tsfm, Elongation factor Ts, mitochondrial in Danio rerio [A1A5Z3]

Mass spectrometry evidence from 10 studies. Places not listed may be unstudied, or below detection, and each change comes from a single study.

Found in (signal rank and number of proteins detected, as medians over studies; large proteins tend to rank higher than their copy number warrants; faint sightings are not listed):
  PAC2 cells | #860 of 6400 (1 study)
  retina | #460 of 1300 (1 study)
  ventricle | #1200 of 5000 (1 study)
  brain | #500 of 710 (1 study)
  atrium | #1500 of 5300 (1 study)
  liver | #1500 of 5200 (1 study)
  larva | #2300 of 6000 (1 study)
  embryo | #2300 of 5700 (2 studies, 1900 to 2600)
  larval trunk | #3300 of 5700 (1 study)
  sperm | #3300 of 4700 (1 study)